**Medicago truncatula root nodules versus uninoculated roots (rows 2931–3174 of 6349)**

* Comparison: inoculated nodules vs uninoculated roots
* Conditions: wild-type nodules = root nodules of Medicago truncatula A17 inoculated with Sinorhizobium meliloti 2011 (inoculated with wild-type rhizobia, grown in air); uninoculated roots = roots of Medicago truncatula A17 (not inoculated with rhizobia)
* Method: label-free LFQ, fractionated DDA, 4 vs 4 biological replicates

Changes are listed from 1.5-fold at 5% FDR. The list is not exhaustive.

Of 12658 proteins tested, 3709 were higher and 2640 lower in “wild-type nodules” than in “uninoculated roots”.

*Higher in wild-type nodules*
Polygalacturonase (G7K092): 3x, 4/4 agree; Myelodysplasia-myeloid leukemia factor 1-interacting protein (MTR_4g102250): 3x, 4/4 agree; Defensin-like protein (MTR_8g012795): 3x, 4/4 agree; Microsomal omega-3 fatty acid desaturase (25490906): 3x, 4/4 agree; Uncharacterized protein (25481871): 3x, 4/4 agree; Non-specific serine/threonine protein kinase (MTR_3g081560): 3x, 4/4 agree; LRR receptor-like kinase family protein (25488505): 2.9x, 4/4 agree; Endoglucanase (11438939): 2.9x, 4/4 agree; Calcium-transporting ATPase (MCA2): 2.9x, 4/4 agree; Lipoxygenase (G7LIZ2): 2.9x, 4/4 agree; Putative S-phase kinase-associated protein (11443849): 2.9x, 3/3 agree; Embryonic flower-like protein, putative (MTR_3g110082): 2.9x, 4/4 agree; ATP-dependent DNA helicase (25489175): 2.9x, 4/4 agree.
DnaJ heat shock amino-terminal domain protein (G7KSB1): 2.9x, 4/4 agree; Putative transcription factor WRKY family (11433776): 2.9x, 4/4 agree; 4-coumarate:CoA ligase-like protein (G7I2P5): 2.9x, 4/4 agree; Putative translocon-associated protein (TRAP), alpha subunit (11443646): 2.9x, 4/4 agree; Lipid transfer protein (MtN5): 2.9x, 4/4 agree; RNA recognition motif (A0A072UNV2): 2.9x, 4/4 agree; 2-oxoglutarate/malate translocator (25492562): 2.9x, 4/4 agree; AT-hook motif nuclear-localized protein (G7L2W9): 2.9x, 4/4 agree; U3 small nucleolar RNA-associated protein 11 (B7FKL3): 2.9x, 4/4 agree; Cytochrome P450 family 709 protein (25484736): 2.9x, 4/4 agree; Microtubule organization protein (25484923): 2.9x, 4/4 agree; Putative transcription factor WD40-like family (11446954): 2.9x, 4/4 agree; Putative STAR protein, homodimerization region (11422411): 2.9x, 4/4 agree.
Galactose oxidase/kelch repeat protein (25479653): 2.9x, 4/4 agree; Phosphatase 2C family protein (MTR_2g020970): 2.9x, 4/4 agree; E3 ubiquitin protein ligase DRIP2, putative (A0A072UDJ6): 2.9x, 2/2 agree; Ferredoxin-nitrite reductase (11445727): 2.9x, 4/4 agree; Transcription activator,LysR family (pcaQ) from Sinorhizobium meliloti: 2.9x, 4/4 agree; L-ascorbate oxidase (MTR_3g078700): 2.8x, 4/4 agree; Epoxide hydrolase-like protein (25487635): 2.8x, 4/4 agree; XH/XS domain protein (25494210): 2.8x, 4/4 agree; Zinc knuckle (CCHC-type) family protein (MTR_2g040410): 2.8x, 2/2 agree; Disease resistance protein RGA4 (11410637): 2.8x, 4/4 agree; Alpha amylase domain protein (11414836): 2.8x, 4/4 agree; UDP-sugar transporter-like protein (MTR_1g012590): 2.8x, 4/4 agree; NAD(P)H dehydrogenase B2 (11444621): 2.8x, 4/4 agree.
Phloem protein 2-B11 (11434610): 2.8x, 4/4 agree; Alpha-mannosidase (MTR_8g075330): 2.8x, 4/4 agree; GPI transamidase subunit PIG-U (A0A072V0P9): 2.8x, 4/4 agree; Putative zinc/iron permease (11431614): 2.8x, 4/4 agree; Plant intracellular ras group-related LRR protein (25493720): 2.8x, 4/4 agree; Niemann-pick C1-like protein (MTR_3g115450): 2.8x, 4/4 agree; Putative tripeptidyl-peptidase II (25492775): 2.8x, 4/4 agree; Calcium-binding EF-hand protein (G7J7U7): 2.8x, 4/4 agree; Glucose-1-phosphate adenylyltransferase (MTR_3g116860): 2.8x, 4/4 agree; AAA family ATPase (11425299): 2.7x, 4/4 agree; Uncharacterized protein (11442507): 2.7x, 4/4 agree; Putative nucleotide-binding alpha-beta plait domain-containing protein (25495139): 2.7x, 4/4 agree; BZIP transcription factor (11433119): 2.7x, 4/4 agree.
Peroxidase (25491725): 2.7x, 4/4 agree; Calcium-transporting ATPase (A0A072UG00): 2.7x, 4/4 agree; Putative site-1 protease (11426104): 2.7x, 4/4 agree; Endoribonuclease dicer-like protein (G7L560): 2.7x, 4/4 agree; Putative small GTPase superfamily, ARF/SAR type, P-loop containing nucleoside triphosphate hydrolase (11427896): 2.7x, 4/4 agree; Eukaryotic translation initiation factor 3 subunit F (11408253): 2.7x, 4/4 agree; Plant/K8E10-2 protein (25498625): 2.7x, 4/4 agree; Transmembrane protein (25490532): 2.7x, 4/4 agree; Zinc induced facilitator-like protein (A0A072U0A2): 2.7x, 4/4 agree; D-arabinono-1,4-lactone oxidase-like protein (11440416): 2.7x, 4/4 agree; Putative spermidine synthase (25501297): 2.7x, 4/4 agree; Protamine P1 family protein (11429895): 2.7x, 4/4 agree; Putative sterile alpha motif/pointed domain-containing protein (11408091): 2.7x, 4/4 agree.
Caffeic acid O-methyltransferase (B7FIM0): 2.7x, 4/4 agree; Putative UDP-arabinose 4-epimerase (MTR_8g089180): 2.7x, 4/4 agree; Pre-mRNA-splicing factor of RES complex protein (25500876): 2.7x, 4/4 agree; Pre-mRNA splicing factor (MTR_1g072740): 2.7x, 3/3 agree; FAD/NAD(P)-binding oxidoreductase family protein (MTR_7g115310): 2.7x, 4/4 agree; Putative SNARE associated golgi family protein (11434957): 2.7x, 4/4 agree; Polyadenylate-binding protein II (25501878): 2.7x, 4/4 agree; GYF domain protein (A0A072VPQ7): 2.7x, 4/4 agree; Zinc-binding protein (11409815): 2.6x, 4/4 agree; Plastocyanin-like domain protein (11442875): 2.6x, 4/4 agree; Nucleolysin TIAR-like protein (11440736): 2.6x, 4/4 agree; C2H2-like zinc finger protein, putative (11429447): 2.6x, 4/4 agree; Carboxypeptidase (G7KRJ6): 2.6x, 4/4 agree.
Polyadenylate-binding protein (11419187): 2.6x, 4/4 agree; Putative DAZ-associated protein 1, RNA recognition motif 2 (G7K4W2): 2.6x, 4/4 agree; Putative Gnk2-like domain-containing protein (MTR_1g021638): 2.6x, 4/4 agree; Polyadenylate-binding protein RBP47C (G7J6A3): 2.6x, 4/4 agree.

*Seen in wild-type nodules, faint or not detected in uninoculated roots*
Putative oxoglutarate/iron-dependent dioxygenase, non-heme dioxygenase domain-containing protein (11445170) from Medicago truncatula: 4/4 replicates; hypothetical protein (ID:35969104): 4/4 replicates; ABC transporter,periplasmic solute-binding protein (ID:35919787): 4/4 replicates; Putative dipeptide transport system permease ABC transporter (dppC2): 4/4 replicates; putative riboflavin biosynthesis protein (deaminase/reductase) (ribD): 4/4 replicates; Putative outer membrane protein (ID:35966987): 4/4 replicates; Transcriptional regulator,LysR family (ID:35916766): 4/4 replicates; hypothetical protein (ID:35965860): 4/4 replicates; Hypothetical protein (ID:35935070): 4/4 replicates; Putative oxidoreductase (ID:35967366): 4/4 replicates; putative KUP system potassium uptake transmembrane protein (kup1): 4/4 replicates; Putative sensor histidine kinase (ID:35965303): 4/4 replicates; Transmembrane protein, putative (MTR_6g022560) from Medicago truncatula: 4/4 replicates; hypothetical protein (ID:35966278): 4/4 replicates; putative xylose isomerase (xylA): 4/4 replicates; putative magnesium and cobalt transport transmembrane protein (corA2): 4/4 replicates; Putative amino-acid ABC transporter ATP-binding protein (ID:35973375): 4/4 replicates; Papain family cysteine protease (11445948) from Medicago truncatula: 4/4 replicates; Nodule Cysteine-Rich (NCR) secreted peptide (MTR_1g042940) from Medicago truncatula: 4/4 replicates; Putative glycine-betaine and choline ABC transporter,ATP-binding component (ID:35968636): 4/4 replicates; ABC transporter A family protein (MTR_4g108170) from Medicago truncatula: 4/4 replicates; Transcription regulator GntR family (ID:35968668): 4/4 replicates.
Trap-type periplasmic solute-binding protein,may be involved in transport of hydroxyproline (ID:35935173): 4/4 replicates; putative high-affinity zinc uptake system ATP-binding ABC transporter (znuC): 4/4 replicates; putative 5-oxoprolinase (ID:35934514): 4/4 replicates; Alkanesulfonate monooxygenase (ID:35938216): 4/4 replicates; Manganese ABC transporter permease (sitD): 4/4 replicates; hypothetical protein (ID:35968998): 4/4 replicates; Putative exported sulfurtransferase,Rhodanese protein (thtR): 4/4 replicates; putative transmembrane protein (ID:35968827): 4/4 replicates; ABC transporter,periplasmic rhamnose binding protein (rhaS): 4/4 replicates; Putative dipeptide transport ATP-binding ABC transporter (dppD2): 4/4 replicates; Putative ureidoglycolate hydrolase (allA1): 4/4 replicates; Nodule-specific Glycine Rich Peptide MtNodGRP1C (A0A072UFV5) from Medicago truncatula: 4/4 replicates; putative methyltransferase (ID:35935485): 4/4 replicates; Putative transcriptional regulator,lacI family protein (ID:35937238): 4/4 replicates; protein of unknown function (ID:35915191): 4/4 replicates; NosR regulatory protein (nosR): 4/4 replicates; putative UDP-3-O-3-hydroxymyristoyl N-acetylglucosamine deacetylase (lpxC): 4/4 replicates; hypothetical protein (ID:35919891): 4/4 replicates; putative molybdenum cofactor biosynthesis protein C (moaC): 4/4 replicates; Pectate lyase (11413286) from Medicago truncatula: 4/4 replicates; Putative dihydroxy-acid dehydratase (ilvD1): 4/4 replicates; hypothetical protein (ID:35966964): 4/4 replicates.
Hypothetical protein (ID:35937578): 4/4 replicates; Hypothetical protein (ID:35967560): 4/4 replicates; Putative HTH-type transcriptional regulator (ID:35965267): 4/4 replicates; putative dihydroorotase (pyrC): 4/4 replicates; putative membrane protein,putative virulence factor (mviN): 4/4 replicates; Putative transferase hexapeptide repeat containing protein (ID:35967804): 4/4 replicates; Hypothetical protein (ID:35967429): 4/4 replicates; putative aminotransferase (ID:35967994): 4/4 replicates; Putative arginine ABC transporter,ATP-binding component (ID:35969144): 4/4 replicates; Putative transcription regulator (ID:35967005): 4/4 replicates; Transcription regulator MarR family (ID:35969021): 4/4 replicates; Putative enoyl-CoA hydratase (ID:35966416): 4/4 replicates; Oxidoreductase family, NAD-binding rossmann fold protein (A0A072UJH2) from Medicago truncatula: 4/4 replicates; Putative modification enzyme transmembrane protein (hsdM): 4/4 replicates; putative short chain dehydrogenase (ID:35968721): 4/4 replicates; putative octanoyltransferase (lipB): 4/4 replicates; putative transmembrane protein (ID:35965962): 4/4 replicates; hypothetical protein (ID:35920514): 4/4 replicates; Histidine ABC transporter,ATP-binding protein (hisV): 4/4 replicates; Putative acetyl-CoA C-acetyltransferase (ID:35966429): 4/4 replicates; TRAP-type transporter,periplasmic solute-binding protein (ID:35937672): 4/4 replicates; hypothetical protein (ID:35967896): 4/4 replicates.
hypothetical protein (ID:35967133): 4/4 replicates; hypothetical protein (ID:35967968): 4/4 replicates; Putative amino acid-binding periplasmic protein (ID:35967598): 4/4 replicates; Hypothetical protein (ID:35965700): 4/4 replicates; Putative antitoxine (ID:35917003): 4/4 replicates; L-sorbose dehydrogenase (ID:35973401): 4/4 replicates; hypothetical protein (ID:35973415): 4/4 replicates; hypothetical protein (ID:35937400): 4/4 replicates; Hypothetical protein (ID:35916312): 4/4 replicates; Putative acetyltransferase (ID:35973217): 4/4 replicates; ABC-type alpha-galactoside transport system,permease component (agpC): 4/4 replicates; putative transmembrane protein (ID:35969051): 4/4 replicates; Isochorismatase family protein (ID:35920566): 4/4 replicates; hypothetical protein (ID:35966575): 4/4 replicates; hypothetical protein (ID:35936871): 4/4 replicates.

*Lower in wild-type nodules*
Carbonic anhydrase (G7K1D3): 2.6x, 4/4 agree; Eukaryotic aspartyl protease family protein (G7KRK0): 2.6x, 4/4 agree; 4-hydroxyphenylpyruvate dioxygenase (11433008): 2.6x, 2/2 agree; Pectinesterase (G7IYI4): 2.6x, 3/3 agree; Lactoylglutathione lyase-like protein (11435581): 2.6x, 4/4 agree; Cytokinin riboside 5-monophosphate phosphoribohydrolase (G7I9V5): 2.6x, 4/4 agree; Beta-hydroxyacyl-ACP dehydratase (25493282): 2.6x, 4/4 agree; Epoxide hydrolase (11434619): 2.6x, 4/4 agree; LRR receptor-like kinase (G7KH23): 2.6x, 4/4 agree.
Glucose-6-phosphate 1-dehydrogenase (25495714): 2.6x, 4/4 agree; 1-O-acylglucose:anthocyanin acyltransferase (11414606): 2.6x, 4/4 agree; ADP/ATP carrier protein (11432918): 2.6x, 4/4 agree; Cytochrome P450 family protein (11443951): 2.6x, 4/4 agree; NAD(P)-binding rossmann-fold protein (11431993): 2.6x, 4/4 agree; Cytochrome P450 family 709 protein (25482113): 2.6x, 2/2 agree; Putative phosphotransferase with a phosphate group as acceptor (11405787): 2.6x, 4/4 agree; Phospholipid-transporting ATPase (G7J0A6): 2.6x, 4/4 agree; Patellin-like protein (A0A072UTX7): 2.6x, 4/4 agree.
Eukaryotic aspartyl protease family protein (A0A072VLS6): 2.6x, 4/4 agree; Isoaspartyl peptidase/L-asparaginase (25493913): 2.6x, 4/4 agree; Glutaredoxin C1 (11438922): 2.6x, 4/4 agree; Receptor-like kinase plant (11410159): 2.6x, 4/4 agree; C2 domain protein (25496384): 2.6x, 4/4 agree; Glycoside hydrolase family 1 protein (11410877): 2.6x, 4/4 agree; Calmodulin-binding receptor-like cytoplasmic kinase (25500863): 2.6x, 4/4 agree; Receptor-like kinase (25492811): 2.6x, 4/4 agree; Serine hydroxymethyltransferase (11415840): 2.6x, 4/4 agree.
DUF247 domain protein (25499996): 2.6x, 4/4 agree; ABA-responsive protein (11438695): 2.6x, 4/4 agree; Glutathione S-transferase, amino-terminal domain protein (11409927): 2.6x, 4/4 agree; Papain family cysteine protease (25490239): 2.6x, 4/4 agree; Calmodulin-binding heat-shock protein (A0A072VQH8): 2.6x, 4/4 agree; Sigma factor sigb regulation rsbq-like protein (11409814): 2.6x, 4/4 agree; Serine carboxypeptidase S28 family protein (MTR_8g076210): 2.6x, 4/4 agree; Asparagine-tRNA ligase (11424955): 2.6x, 4/4 agree; Glucose-6-phosphate isomerase (11426025): 2.6x, 4/4 agree.
Early-responsive to dehydration stress protein (ERD4) (11446109): 2.6x, 4/4 agree; Cytochrome P450 family protein (11435865): 2.6x, 4/4 agree; E3 ubiquitin-protein ligase RGLG2-like protein (G7J351): 2.6x, 4/4 agree; Phytoalexin deficient protein (25502913): 2.6x, 4/4 agree; Putative small VCP/p97-interacting protein (11417871): 2.6x, 3/3 agree; Putative CRIB domain-containing protein (11442907): 2.5x, 3/3 agree; 2OG-Fe(II) oxygenase family oxidoreductase (11409009): 2.5x, 4/4 agree; CDGSH iron-sulfur domain protein (25479998): 2.5x, 4/4 agree; 2OG-Fe(II) oxygenase family oxidoreductase (25494678): 2.5x, 4/4 agree.
Spermidine hydroxycinnamoyl transferase (11443511): 2.5x, 4/4 agree; Clavaminate synthase-like plant protein (25479704): 2.5x, 2/2 agree; Dihydroflavonol 4-reductase-like protein (11435356): 2.5x, 4/4 agree; 1-phosphatidylinositol phosphodiesterase-like protein (25483830): 2.5x, 4/4 agree; GDSL esterase/lipase plant-like protein (11442912): 2.5x, 4/4 agree; Calmodulin-domain kinase CDPK protein (A0A072U1R9): 2.5x, 4/4 agree; Ribulose bisphosphate carboxylase large chain domain protein (MTR_4g051270): 2.5x, 4/4 agree; Cinnamoyl-CoA reductase (G7JFN2): 2.5x, 4/4 agree; Potassium channel KAT3 protein (G7JC98): 2.5x, 4/4 agree.
LRR receptor-like kinase (G7LBX2): 2.5x, 4/4 agree; Desiccation PCC13-like protein (25494124): 2.5x, 2/2 agree; Epoxide hydrolase (25494079): 2.5x, 4/4 agree; Calcineurin B-like protein (G7IXS6): 2.5x, 4/4 agree; Cytokinin oxidase/dehydrogenase-like protein (25494229): 2.5x, 4/4 agree; Laccase (25498652): 2.5x, 4/4 agree; Disease resistance protein (CC-NBS-LRR class) family protein (MTR_1g051585): 2.5x, 4/4 agree; Putative shikimate O-hydroxycinnamoyltransferase (25491195): 2.5x, 4/4 agree; NBS-LRR type disease resistance protein (11422499): 2.5x, 4/4 agree.
GRAS family transcription factor (MTR_4g076020): 2.5x, 2/2 agree; Bile acid:sodium symporter (11438128): 2.5x, 4/4 agree; Aldo/keto reductase family oxidoreductase (G7JTF5): 2.5x, 4/4 agree; Major intrinsic protein (MIP) family transporter (G7JPC5): 2.5x, 4/4 agree; CXE carboxylesterase (11441408): 2.5x, 4/4 agree; ABC transporter B family protein (11419688): 2.5x, 4/4 agree; DUF155 family protein (25483211): 2.5x, 4/4 agree; GHMP kinase ATP-binding protein, putative (25495112): 2.5x, 4/4 agree; Cytochrome P450 family 71 protein (11421756): 2.5x, 4/4 agree.
Malectin/receptor-like kinase family protein (MTR_1g100110): 2.5x, 4/4 agree; Pathogenesis-related thaumatin family protein (A0A072ULD8): 2.5x, 3/3 agree; Heavy metal P-type ATPase (G7LF66): 2.5x, 4/4 agree; 2OG-Fe(II) oxygenase family oxidoreductase (25494687): 2.5x, 4/4 agree; Pathogenesis-related protein bet V I family protein (11416433): 2.5x, 4/4 agree; NB-ARC domain disease resistance protein (MTR_5g021080): 2.5x, 4/4 agree; Xyloglucan endotransglucosylase/hydrolase (25485245): 2.5x, 2/2 agree; Boron transporter-like protein (11436381): 2.5x, 3/3 agree; Protein phosphatase 2C family protein (11431922): 2.5x, 4/4 agree.